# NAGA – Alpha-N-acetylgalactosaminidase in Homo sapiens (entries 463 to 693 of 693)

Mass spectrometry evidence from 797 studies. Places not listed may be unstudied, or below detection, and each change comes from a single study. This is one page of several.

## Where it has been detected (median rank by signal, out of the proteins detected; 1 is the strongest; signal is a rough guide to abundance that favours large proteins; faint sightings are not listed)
melanoma [#4200 of 7300 (3 studies, 1400 to 4300)]
KBM-7 cells [#4300 of 7500 (1 study)]
KG-1 cells [#3900 of 6000 (1 study)]
SW620 cells [#4300 of 7300 (2 studies, 4200 to 4400)]
UT-7 cells [#3800 of 5900 (1 study)]
EGI-1 cells [#3800 of 5800 (1 study)]
T-ALL cells [#4400 of 7500 (1 study)]
SH-SY5Y cells [#4500 of 8000 (8 studies, middle half 4100 to 5600)]
HCT116 cells [#4700 of 8500 (6 studies, 2700 to 5000)]
LS1034 cells [#4500 of 7900 (1 study)]
colorectal cancer organoids [#4100 of 6400 (1 study)]
HEL92.1.7 cells [#3900 of 5800 (1 study)]
A549 cells (Homo sapiens with Influenza A virus) [#4900 of 8800 (2 studies, 4800 to 4900)]
SW1990 cells [#4400 of 7000 (1 study)]
MM6 cells [#4100 of 5900 (1 study)]
GSC456 glioblastoma stem cells [#4400 of 7000 (1 study)]
Mono-Mac-6 cells [#4100 of 6000 (1 study)]
A549 cells [#4800 of 8000 (7 studies, 3200 to 5700)]
NCI-H1568 cells [#4600 of 7200 (1 study)]
MOLT-4 cells [#4300 of 6100 (1 study)]
urothelial cells [#4700 of 7500 (1 study)]
GP2d cells [#4500 of 6700 (1 study)]
MelJuSo cells [#4600 of 6700 (1 study)]
embryoid bodies [#4800 of 7200 (1 study)]
1BR3-hTERT cells [#4800 of 7400 (1 study)]
NCI-H1975 cells [#5000 of 7900 (1 study)]
K029A cells [#4600 of 6600 (1 study)]
HT-29 cells [#5500 of 9400 (2 studies, 5300 to 5700)]
1321N1 cells [#5900 of 11000 (1 study)]
HEK293 Flp-In cells [#5200 of 8400 (1 study)]
LM2 cells [#4900 of 7100 (1 study)]
OCI-Ly1 cells [#5200 of 7900 (1 study)]
BT-549 cells [#4900 of 7000 (3 studies, 3000 to 4900)]
MIA PaCa-2 cells [#5500 of 8600 (1 study)]
SW1463 cells [#5600 of 8600 (1 study)]
PSN1 cells [#5700 of 8900 (1 study)]
HEK293T cells [#5600 of 8200 (2 studies, 4200 to 6900)]
KYSE-270 cells [#5700 of 8300 (1 study)]
prefrontal cortex [#5900 of 8500 (1 study)]

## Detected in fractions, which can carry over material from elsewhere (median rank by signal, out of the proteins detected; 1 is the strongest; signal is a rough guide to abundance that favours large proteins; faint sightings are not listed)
K562 cells, lysosomes [#57 of 3700 (1 study)]
A549 cells, late endosomes (Homo sapiens with Influenza A virus) [#180 of 7200 (1 study)]
PANC-1 cells, culture medium [#120 of 1200 (1 study)]
MIA PaCa-2 cells, culture medium [#150 of 1100 (1 study)]
urine, extracellular vesicles [#280 of 2700 (3 studies, 170 to 480)]
K562 cells, lysosomal insoluble fraction [#470 of 3600 (1 study)]
A549 cells, early endosomes (Homo sapiens with Influenza A virus) [#720 of 7400 (1 study)]
engineered vascular tissue, soluble extract [#770 of 8100 (1 study)]
LS1034 cells, culture medium [#720 of 5700 (1 study)]
metastatic melanoma tissue, extracellular vesicles [#760 of 6000 (1 study)]
K562 cells, mitochondria insoluble fraction [#650 of 2700 (1 study)]
SW480 cells, culture medium [#920 of 5100 (1 study)]
NBL-S cells, plasma membrane [#990 of 4800 (1 study)]
SK-N-BE(2)-C cells, plasma membrane [#1100 of 4900 (1 study)]
nasal epithelial cells, mucus [#1000 of 4000 (1 study)]
fibroblasts, organelles [#1800 of 6700 (1 study)]
foreskin fibroblasts, cytoplasm [#1700 of 5900 (1 study)]
fibroblasts, organelles (Homo sapiens with Murine respirovirus) [#2000 of 6700 (1 study)]

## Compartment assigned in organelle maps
lysosome [U2OS cells, Flp-In 293 cells, MRC-5 cells, HFFF2 cells, fibroblasts, liver, SGBS adipocytes, SGBS preadipocytes, iNeurons, CFBE41o- cells, A549 cells]

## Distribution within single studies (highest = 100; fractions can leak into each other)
HCC1143 cells 100, HCC1419 cells 89, T47D cells 81, HCC38 cells 78, down to SUM149PT cells 35
SUM185PE cells 100, HCC2157 cells 69, MDA-MB-453 cells 52, HCC1937 cells 43, down to BT-549 cells 31
Kupffer cells 100, hepatocytes 48, hepatic stellate cells 37, liver sinusoidal endothelial cells 17
foreskin fibroblasts 100, embryoid bodies 44, induced pluripotent stem cells 25
foreskin fibroblasts 100, embryoid bodies 95, embryonic stem cells 49
embryoid bodies 100, foreskin fibroblasts 62, embryonic stem cells 48
OCI-AML2 cells 100, OCI-AML3 cells 96, MM1 cells 74, THP-1 cells 74, down to ME-1 cells 13
SK-MEL-1 cells 100, RPMI-7951 cells 68, G-361 cells 57, SK-MEL-3 cells 48, down to A375 cells 28
TMD5 cells 100, COG-LL-394h cells 98, COG-LL-355h cells 97, Kasumi-10 cells 93, down to Jurkat cells 23
TT cells 100, SU.86.86 cells 59, KYSE-270 cells 19, COR-L24 cells 16
stromal vascular fraction 100, white adipose tissue 52, adipocytes 29
U2OS cells 100, RPE1 cells 61, HCT116 cells 34, HEK293T cells 15
HuH-6 cells 100, PLC/PRF/5 cells 92, HepG2 cells 92, SNU-387 cells 91, down to Hep3B cells 16
NCI-H2030 cells 100, SK-MEL-2 cells 85, NCI-H1975 cells 29, LPS141 cells 28, down to SK-MEL-147 cells 10
HPAC cells 100, AsPC-1 cells 30, SW1990 cells 20, Panc 10.05 cells 13, down to PANC-1 cells 5
Huh-6 cells 100, PLC/PRF/5 cells 91, HepG2 cells 91, SNU-387 cells 91, down to Hep3B cells 16
KURAMOCHI cells 100, A2780 cells 66, SK-OV-3 cells 65, IGROV1 cells 59, down to ES-2 cells 23
fractions of neural stem cells: cytosol 100, whole 92, nucleus 29
NOMO-1 cells 100, MOLM-16 cells 71, K562 cells 31

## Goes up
6 Gy irradiation (48 h) vs untreated, in PBRM1 knockout cells, in human 1BR3-hTERT immortalized fibroblasts: 1.5x (n=2)
22Rv1 prostate cancer cells vs benign RWPE-1 cells, both in MEM, in human 22Rv1 prostate cancer cells vs human RWPE-1 benign prostate epithelial cells: 2x (n=3)
gefitinib (48 h) vs untreated, both with control siRNA, in human A431 epidermoid carcinoma cells: 1.3x (n=3)
EBV infection (4 days) vs uninfected, in primary B cells isolated from human peripheral blood and cultured: 1.6x (n=3)
EBV infection (7 days) vs uninfected, in primary B cells isolated from human peripheral blood and cultured: 1.9x (n=3)
EBV infection (14 days) vs uninfected, in primary B cells isolated from human peripheral blood and cultured: 2.2x (n=3)
EBV infection (28 days) vs uninfected, in primary B cells isolated from human peripheral blood and cultured: 3.4x (n=3)
hESC-macrophage engraftment vs no macrophages, day 3, in engineered cardiac microtissues from human embryonic stem cell-derived cardiomyocytes and fibroblasts: 3.7x (n=7)
hESC-macrophage engraftment vs no macrophages, day 14, in engineered cardiac microtissues from human embryonic stem cell-derived cardiomyocytes and fibroblasts: 3.1x (n=9)
TWS119 (7 µmol/L) vs DMSO, in chronically stimulated human primary CD8+ T cells expanded in culture: 2.5x (n=3)
day 25 vs day 0 of differentiation, in human cerebral organoids derived from stem cells: 1.4x (n=4)
day 120 vs day 0 of differentiation, in human cerebral organoids derived from stem cells: 1.5x (n=4)
cortical organoids (BrainPhys medium) vs undifferentiated iPSCs, in 10-week cortical organoids differentiated from human induced pluripotent stem cells vs human induced pluripotent stem cells (UCLiOO017-A-1 line): 1.6x (n=3)
Torin vs DMSO, in cultured human cells (FamB set): 1.3x (n=4)
LIN28B siRNA vs non-targeting control siRNA, in human Daoy medulloblastoma cells: 1.9x (n=3)
14 days of differentiation (PBS) vs undifferentiated, in human neural stem cells differentiated in culture for 14 days vs human neural stem cells in culture: 1.5x (n=3)
30 days of differentiation vs undifferentiated stem cells, in human neocortex-derived neuroepithelial stem cell cultures: 2.7x (n=3)
60 days of differentiation vs undifferentiated stem cells, in human neocortex-derived neuroepithelial stem cell cultures: 4.2x (n=3)
90 days of differentiation vs undifferentiated stem cells, in human neocortex-derived neuroepithelial stem cell cultures: 4.4x (n=3)
120 days of differentiation vs undifferentiated stem cells, in human neocortex-derived neuroepithelial stem cell cultures: 17x (n=2)
embryoid bodies vs iPSCs, in embryoid bodies differentiated from human hi12 iPSCs vs human hi12 induced pluripotent stem cells: 1.7x (n=3)
embryoid body differentiation vs undifferentiated stem cells, in embryoid bodies differentiated from human H9 embryonic stem cells vs human H9 embryonic stem cells: 1.9x (n=3)
embryoid body differentiation vs undifferentiated stem cells, in embryoid bodies differentiated from human HS980 embryonic stem cells vs human HS980 embryonic stem cells: 2x (n=3)
YRDC knockdown vs control knockdown, both in high threonine medium, in human GSC456 glioblastoma stem cells: 1.9x (n=4)
gefitinib-resistant HCC827/GR vs parental HCC827, in human HCC827 lung adenocarcinoma cells: 1.6x (n=3)
L444P GCase overexpression vs empty vector, in human Flp-In T-REx HEK293 cells inducibly expressing V5-FLAG-tagged GCase or empty vector: 1.5x (n=2)
MRPS27 knockout vs wild type, in human HEK293 cells: 1.5x (n=4)
SDHA knockout vs control, in human HEK293 cells: 1.6x (n=3)
chronic heat stress 39 °C for 4 days vs 37 °C, wild type, in human HEK293T cells: 1.6x (n=3)
14 days on 3D PDMS scaffolds vs day 0, in CD34-positive hematopoietic stem cells from mobilized peripheral blood of healthy donors, expanded in vitro: 1.6x (n=4)
induced hepatocytes vs iPSCs, both control, in induced hepatocytes differentiated from human iPSCs in culture vs human induced pluripotent stem cells: 3.8x (n=5)
day 4 vs day 0 of neuronal differentiation, in H9 human embryonic stem cells differentiating into induced neurons by NGN2 induction: 1.5x (n=2)
day 6 vs day 0 of neuronal differentiation, in H9 human embryonic stem cells differentiating into induced neurons by NGN2 induction: 1.8x (n=2)
day 8 vs day 0 of neuronal differentiation, in H9 human embryonic stem cells differentiating into induced neurons by NGN2 induction: 1.8x (n=2)
day 10 vs day 0 of neuronal differentiation, in H9 human embryonic stem cells differentiating into induced neurons by NGN2 induction: 2.1x (n=2); this study has 2 more such comparisons
9 days of differentiation vs undifferentiated iPSCs, in human iPSC-derived NGN2-induced glial-free excitatory neurons (igNeurons) differentiated from iPSCs: 7.9x (n=3)
day 40 neurons vs undifferentiated iPSCs, in human iPSC-derived NGN2-induced glial-free excitatory neurons (igNeurons) differentiated from iPSCs: 7.3x (n=3)
day 7 of neuronal induction vs undifferentiated iPSCs, in human iPSC-derived cells carrying doxycycline-inducible NGN2, cultured feeder-free: 2x (n=3)
day 14 of neuronal induction vs undifferentiated iPSCs, in human iPSC-derived cells carrying doxycycline-inducible NGN2, cultured feeder-free: 2.4x (n=3)
JC polyomavirus infection (day 21) vs mock infection, in small extracellular vesicles from the supernatant of human iPSC-derived astrocytes: 2.9x (n=4)
day 60 vs day 5 of maturation, cTnC D65A mutant, in human iPSC-derived cardiomyocytes: 1.8x (n=3)
day 17 of differentiation vs day 0, in human induced pluripotent stem cells differentiated into keratinocytes in culture: 3.6x (n=5)
day 7 of neuronal differentiation vs undifferentiated iPSCs, in human KOLF2.1J iPSCs differentiated into neurons in culture: 1.8x (n=5)
day 10 of neuronal differentiation vs undifferentiated iPSCs, in human KOLF2.1J iPSCs differentiated into neurons in culture: 2.3x (n=5)
day 14 of neuronal differentiation vs undifferentiated iPSCs, in human KOLF2.1J iPSCs differentiated into neurons in culture: 2.7x (n=5)
day 21 of neuronal differentiation vs undifferentiated iPSCs, in human KOLF2.1J iPSCs differentiated into neurons in culture: 2.3x (n=5)
day 28 of neuronal differentiation vs undifferentiated iPSCs, in human KOLF2.1J iPSCs differentiated into neurons in culture: 2.1x (n=5)
day 9 of differentiation vs day 0 iPSCs, in human Ff-I01 iPSCs differentiated into hepatocyte-like cells in 2D culture: 2x (n=3)
day 11 of differentiation vs day 0 iPSCs, in human Ff-I01 iPSCs differentiated into hepatocyte-like cells in 2D culture: 2.6x (n=3)
day 13 of differentiation vs day 0 iPSCs, in human Ff-I01 iPSCs differentiated into hepatocyte-like cells in 2D culture: 2.6x (n=3)
day 17 of differentiation vs day 0 iPSCs, in human Ff-I01 iPSCs differentiated into hepatocyte-like cells in 2D culture: 5.8x (n=2)
day 21 of differentiation vs day 0 iPSCs, in human Ff-I01 iPSCs differentiated into hepatocyte-like cells in 2D culture: 5x (n=3)
PMA vs untreated, in SNORD127-inactivated cells, in human K562 cells with SNORD127 gene inactivated: 1.7x (n=3)
PMA vs untreated, in SNORD98-inactivated cells, in human K562 cells with SNORD98 gene inactivated: 1.6x (n=4)
chromophobe renal cell carcinoma tumour vs adjacent healthy kidney tissue, in adjacent non-tumour kidney tissue from patients with chromophobe renal cell carcinoma: 3.1x (n=10)
differentiation day 1 (24 h) vs proliferating myoblasts (day -1), in immortalized human KM155C25 skeletal muscle satellite cells: 1.4x (n=3)
differentiation day 2 (48 h) vs proliferating myoblasts (day -1), in immortalized human KM155C25 skeletal muscle satellite cells: 1.3x (n=3)
severe alcohol-related hepatitis vs alcohol-related cirrhosis, in RIPA-soluble protein fraction of human liver tissue: 1.8x (n=12)
LNCaP prostate cancer cells vs benign RWPE-1 cells, both in MEM, in human LNCaP prostate cancer cells vs human RWPE-1 benign prostate epithelial cells: 9.5x (n=3)
10 nM R1881 vs ethanol vehicle, in human LNCaP cells grown in charcoal-stripped serum medium: 1.5x (n=3)
compound T (48 h) vs DMSO, in human LNCaP cells: 1.5x (n=3)
day 15 of differentiation vs day 0, wild type, in human LUHMES cells differentiated towards neurons in culture: 5.6x (n=3)
CL1-5 cell line vs CL1-0 cell line, in membrane proteins from human lung adenocarcinoma cell lines: 5.7x (n=3)
STARD7 shRNA knockdown vs control shRNA, in human MCF7 breast cancer cells: 1.7x (n=3)
palbociclib (7 days) vs DMSO, serum-free medium for the last 24 h, in human MDA-MB-231 breast cancer cells: 1.3x (n=3)
formalin-fixed paraffin-embedded vs fresh frozen preservation, in WHO grade I meningioma tumour tissue from patients: 1.7x (n=8)
M2a (M-CSF, then IL-4 and IL-13) vs M1 (GM-CSF, then LPS and IFN-γ), in primary human monocyte-derived macrophages differentiated in vitro from blood CD14+ monocytes: 4x (n=4)
M2c (M-CSF, then IL-10) vs M1 (GM-CSF, then LPS and IFN-γ), in primary human monocyte-derived macrophages differentiated in vitro from blood CD14+ monocytes: 3.5x (n=4)
radioresistant OE33R vs parental radiosensitive OE33P, in human OE33 oesophageal adenocarcinoma cells: 1.5x (n=4)
acinar cell carcinoma vs normal, in formalin-fixed paraffin-embedded pancreas tissue from people: 1.9x (n=9)
pancreatoblastoma vs normal, in formalin-fixed paraffin-embedded pancreas tissue from people: 2.4x (n=9)
500 nM brequinar (7 days) vs DMSO, in human PaTu-8902 pancreatic cancer cells: 1.7x (n=3)
5 uM brequinar (7 days) vs DMSO, in human PaTu-8902 pancreatic cancer cells: 1.6x (n=3)
5 uM brequinar (24 h) vs DMSO, in human PaTu-8988T pancreatic cancer cells: 1.4x (n=3)
PC3 prostate cancer cells vs benign RWPE-1 cells, both in MEM, in human PC3 prostate cancer cells vs human RWPE-1 benign prostate epithelial cells: 1.5x (n=3)
day 3 vs day 0 of neuronal induction, 2D culture, in human ReNcell neural stem cells differentiated into neurons: 2.4x (n=2)
day 8 vs day 0 of neuronal induction, 2D culture, in human ReNcell neural stem cells differentiated into neurons: 3.2x (n=2)
day 18 vs day 0 of neuronal induction, 2D culture, in human ReNcell neural stem cells differentiated into neurons: 3.9x (n=2)
day 3 vs day 0 of neuronal induction, 3D culture, in human ReNcell neural stem cells differentiated into neurons: 2.5x (n=2); this study has 2 more such comparisons
differentiated vs undifferentiated, wild type, in human SH-SY5Y neuroblastoma cells: 3x (n=3)
heterozygous USP7 knockout vs wild type, differentiated, in human SH-SY5Y neuroblastoma cells: 1.5x (n=3)
FT671 vs DMSO, undifferentiated, in human SH-SY5Y neuroblastoma cells: 2.4x (n=3)
retinoic acid in 10% FBS for 6 days vs undifferentiated, in human SH-SY5Y neuroblastoma cells: 4.9x (n=3)
retinoic acid then retinoic acid plus TPA in 10% FBS for 6 days vs undifferentiated, in human SH-SY5Y neuroblastoma cells: 3.8x (n=3)
retinoic acid in 3% FBS for 6 days vs undifferentiated, in human SH-SY5Y neuroblastoma cells: 4x (n=3)
retinoic acid then retinoic acid plus TPA in 3% FBS for 6 days vs undifferentiated, in human SH-SY5Y neuroblastoma cells: 3.5x (n=3)
differentiation for 10 days vs undifferentiated, wild type, in human SH-SY5Y neuroblastoma cells: 1.8x (n=3)
3D culture vs 2D culture, in human SK-HEP-1 hepatocellular carcinoma cells: 1.5x (n=4)
abrocitinib 4 weeks vs before treatment, lesional skin, in skin tape strips from adults with moderate-to-severe atopic dermatitis, abrocitinib arm: 2.6x (n=11)
8 days vs 0 min of differentiation, in human pluripotent stem cells differentiating into cerebral organoids: 1.5x (n=4)
aging vs control, in human WI-38 fibroblast cells: 3.4x

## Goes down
CR-1-31-B (10 nM, 36 h) vs DMSO, in human A375 melanoma cells: quantified only in A375 DMSO (n=4)
alpha variant SARS-CoV-2 (7 days) vs not infected, in human Calu-3 lung adenocarcinoma cells: 1.3x (n=3)
colorectal cancer tumor vs adjacent normal tissue, in colon tissue from colorectal cancer patients: 1.5x (n=45)
1% O2 vs 20% O2 for 7 days, in primary human coronary artery endothelial cells cultured for 7 days: 1.9x (n=5)
STIL vs FOXJ1-negative epithelium, in laser-microdissected epithelial cells from human fallopian tube lesions and high-grade serous carcinoma: 1.5x (n=8)
BRG1 knockout after 8 months vs early time point, in human HCT116 colorectal cancer cells: 1.5x (n=2)
indisulam (24 h) vs DMSO, in human HCT116 cells: 1.6x (n=6)
MG132 (from 2 h after infection) vs no MG132, in vaccinia virus infection at 12 h, in human HFFF-TERT fibroblasts: 1.3x (n=3)
Torin2 (24 h) vs DMSO, in human HMC3 microglial cells: 1.8x (n=3)
MERS-CoV infection (24 h) vs mock, in human Huh7 hepatoma cells: 1.3x (n=3)
Zika virus infection vs mock, in empty-vector control cells, in human Huh7.5 hepatoma cells transduced with lentivirus: 2.8x (n=4)
dengue virus 2 infection vs mock, in empty-vector control cells, in human Huh7.5 hepatoma cells transduced with lentivirus: 2.5x (n=5)
iPSC 201B7 vs parental dermal fibroblasts, in human induced pluripotent stem cells 201B7 vs human dermal fibroblasts HDF1388 in culture: 3.3x (n=3)
aneurysm tissue without thrombus vs control aorta, in infrarenal abdominal aorta tissue from human adults: 10x (n=5)
passage 0 vs day 17 of differentiation, in human induced pluripotent stem cells differentiated into keratinocytes in culture: 2.4x (n=5)
chronic BRAF-inhibitor resistant vs parental, both DMSO-treated, in human K029A melanoma cells: 4.6x (n=3)
ATP6V1E1 knockdown vs non-targeting control, in lysosomes isolated by Lyso-IP from human K562 CRISPRi cells (total lysosomal extract): 4.4x (n=3)
100 nM CG-428 (2 h) vs DMSO, in human KM-12 colorectal cancer cells: 1.8x (n=3)
lymphocyte-rich hepatocellular carcinoma vs adjacent normal tissue, in formalin-fixed paraffin-embedded liver tissue from patients with hepatocellular carcinoma: 1.5x (n=13)
M1 macrophages vs monocytes, in monocyte-derived myeloid cells from healthy human blood donors vs monocytes from healthy human blood donors: 1.9x (n=3)
stimulation (anti-CD3/CD28, IL-12, IL-18, 18 h) vs IL-2 only, in IL-2 expanded human MAIT cells isolated from blood and cultured: 1.6x (n=4)
ruxolitinib vs untreated, both in hypoxia (1% O2), in mitochondria isolated from human MCF-7 cells: 2.5x
CPYPP (10 µM, 24 h) vs untreated, in human MDA-MB-435 cells: 3.2x (n=2)
PMA (96 h) vs untreated, in human MO3.13 oligodendroglial cell line: 2.1x (n=3)
M1 polarization (LPS + IFN-gamma) vs M2 polarization (IL-4 + IL-13), in in vitro polarized macrophages derived from blood monocytes of healthy donors: 2.1x (n=3)
CAF-induced MDSC vs immature dendritic cells, in monocyte-derived myeloid cells from healthy human blood donors: 2.5x (n=3)
IGF1 supplementation vs none, day 3 of differentiation, in primary human myotubes differentiated in culture from skeletal muscle myoblasts in serum-free medium: 2.5x (n=4)
IGF1 supplementation vs none, day 5 of differentiation, in primary human myotubes differentiated in culture from skeletal muscle myoblasts in serum-free medium: 2x (n=4)
day 59 duct-like organoids vs day 13 pancreatic progenitors, in pancreatic cells differentiated in vitro from human embryonic stem cell line HUES8: 1.4x (n=3)
JNJ-64619178 plus indisulam (96 h) vs DMSO, in human PSN1 pancreatic cancer cells: 1.7x (n=8)
48 h after enzymatic dissociation vs undissociated monolayer, in human induced pluripotent stem cell-derived retinal pigment epithelium monolayers: 1.6x (n=3)
enlarged cells vs contact-inhibited cells, both in palbociclib for 6 days, in human RPE1 cells arrested in G1 with palbociclib: 1.8x (n=3)
CKD stage 5 vs healthy controls, in urine of adult people: 4.9x (n=6)
CKD stage 5 vs CKD stage 1, in urine of adult people: 3.4x (n=9)

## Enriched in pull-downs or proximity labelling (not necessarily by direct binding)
IL-23alpha co-IP vs empty vector, both UV-irradiated, in co-immunoprecipitates from transfected human cells: quantified only in IL-23alpha wt UV (n=3)
ALFA-calnexin pull-down vs empty vector pull-down, in anti-ALFA pull-downs from human HEK293T CNX knockout cells: quantified only in ALFA-CNX (n=3)
TMEM192-3xHA vs TMEM192-2xFLAG IP, in parental cells, in lysosome immunoprecipitations from human 293T cells expressing tagged TMEM192: quantified only in PAR HA LysoIP (n=4)
TMEM192-3xHA vs TMEM192-2xFLAG IP, in TECPR2 mutant cells, in lysosome immunoprecipitations from human 293T cells expressing tagged TMEM192: quantified only in MUT HA LysoIP (n=4)
3D spheres enriched for cancer stem cells vs adherent 2D culture, in primary high-grade serous ovarian cancer cells derived from patient ascites and cultured ex vivo: 4.8x (n=10)

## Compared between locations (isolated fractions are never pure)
late vs early endosomes, infected without amphotericin B, in Homo sapiens A549 cells: 6.2x higher (n=3)
primary adipocytes vs stromal vascular fraction, in Homo sapiens: 3.4x lower (n=7)
density fraction 4 (endo-lysosomal-enriched EVs) vs fraction 1 (plasma membrane-enriched EVs), in extracellular vesicles isolated by density gradient from postmortem brain tissue of individuals with Alzheimer's disease: 1.8x lower (n=8)
cancer-associated fibroblasts vs cancer cell lines, in Homo sapiens: 2.6x higher (n=3)
nucleus vs cytosol, resting cells, in Homo sapiens CD4+ T cells: 3.6x lower (n=3)
membrane/organelle fraction vs cytosol, resting cells, in Homo sapiens CD4+ T cells: 1.5x lower (n=3)
FOXJ1-positive vs FOXJ1-negative epithelium, in laser-microdissected epithelial cells from human fallopian tube lesions and high-grade serous carcinoma: 1.7x higher (n=25)
fibroblastic foci vs IPF alveoli, in laser-capture microdissected formalin-fixed lung tissue from humans: 1.9x lower (n=12)
fibroblasts vs iPSCs, in Homo sapiens: 4x higher (n=3)
foreskin fibroblasts vs H9 embryonic stem cells, in Homo sapiens: 2x higher (n=3)
HepG2 cells vs PH5CH hepatocytes, in Homo sapiens: 2.8x higher (n=3)
HUVECs vs iPSCs, in Homo sapiens: 2.6x higher (n=3)
neurites vs somata, wild-type ZNF804A, in Homo sapiens iPSC-derived cortical neurons: 2.6x lower (n=5)
KURAMOCHI vs OVSAHO cells, in Homo sapiens: 3x higher (n=6)
KURAMOCHI vs NIHOVCAR3 cells, in Homo sapiens: 3.7x higher (n=6)
KURAMOCHI vs CAOV3 cells, in Homo sapiens: quantified only in KURAMOCHI (n=6)
liver sinusoidal endothelial cells vs hepatocytes, in Homo sapiens: 2.8x lower (n=3)
monocytes vs CD8+ T cells, in Homo sapiens: 4.4x higher (n=4)
nucleus vs whole cell input, in human neural stem cells: 3.2x lower (n=4)
nucleus vs cytosol, in human neural stem cells: 3.5x lower (n=4)
PC3 vs 22RV1 cells, both vehicle controls in full medium, in Homo sapiens: 2.9x lower (n=2)
subacromial bursa vs supraspinatus tendon, in Homo sapiens: 1.8x lower (n=7)
fibroblast-like synoviocytes vs mesenchymal stromal cells, in Homo sapiens: 3.6x higher (n=5)
whole adipose tissue vs stromal vascular fraction, in Homo sapiens: 1.8x lower (n=7)